TBL2 – Protein trichome birefringence-like 2 in Arabidopsis thaliana

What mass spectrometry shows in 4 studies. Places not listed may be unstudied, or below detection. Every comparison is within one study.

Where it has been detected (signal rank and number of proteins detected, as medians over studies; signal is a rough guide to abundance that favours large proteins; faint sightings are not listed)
  leaf [rank 1800 of 4300 (1 study)]
  whole plant [rank 6700 of 10000 (1 study)]

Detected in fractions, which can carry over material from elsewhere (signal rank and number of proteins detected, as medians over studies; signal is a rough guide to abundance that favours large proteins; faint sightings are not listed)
  seed, monosomes [rank 1600 of 6300 (1 study)]

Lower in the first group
  ciaf1-1 mutant vs wild type Col-0 [leaves of mature rosette of Arabidopsis thaliana]: 1.4× (n=2)
  imbibed (48 h) vs after-ripened seeds, monosomal fraction [seeds of Arabidopsis thaliana accession Cvi-0]: 2.3× (n=3)